== CELE_E01G4.6 (CPG4 domain-containing protein), Caenorhabditis elegans ==

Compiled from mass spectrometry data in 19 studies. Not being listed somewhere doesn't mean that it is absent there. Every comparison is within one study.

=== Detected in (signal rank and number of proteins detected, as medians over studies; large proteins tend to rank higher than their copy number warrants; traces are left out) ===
- young adult	no. 270 of 4900 (3 studies, 240 to 430)
- whole body	no. 690 of 4900 (6 studies, 230 to 1600)
- L4 larva	no. 570 of 1700 (1 study)
- whole animal	no. 1300 of 4700 (4 studies, 370 to 1400)
- adult worm	no. 1000 of 2100 (1 study)
- whole organism	no. 1600 of 4500 (3 studies, 1000 to 1600)

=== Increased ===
- whole L4 larvae of Caenorhabditis elegans; tent-5(tm3504) mutant vs wild type: 1.7-fold (n=8)
- whole adult Caenorhabditis elegans worms fed E. coli HT115; adult day 12 vs adult day 2, both control RNAi: 2.8-fold (n=5)
- whole 4-day-old adult Caenorhabditis elegans EG1285 unc-47p::GFP GABAergic reporter worms; 200 µg/mL silica nanoparticles vs water mock control: 3.7-fold (n=6)

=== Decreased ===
- single whole adult Caenorhabditis elegans worms; adult day 10 vs adult day 1: quantified only in Day 1 (n=10)
- single whole adult Caenorhabditis elegans worms; adult day 5 vs adult day 1: quantified only in Day 1 (n=11)
- whole Caenorhabditis elegans worms; ufd-3 mutant vs wild type: 1.7-fold (n=3)
- whole adult C. elegans worms; day 5 vs day 1 of adulthood, wild type: 2.8-fold (n=4)
- whole adult C. elegans worms; day 15 vs day 1 of adulthood, wild type: 9.1-fold (n=4)
- whole adult Caenorhabditis elegans worms fed E. coli HT115; tif-1A RNAi vs control RNAi at adult day 12: 2.3-fold (n=5)
- 1-day-old adult Caenorhabditis elegans wild-type worms; cisplatin (300 ug/ml, 6 h) vs untreated: 2.4-fold (n=4)
- 1-day-old adult Caenorhabditis elegans sek-1 mutant worms; cisplatin (300 ug/ml, 6 h) vs untreated, in sek-1 mutants: 2.2-fold (n=4)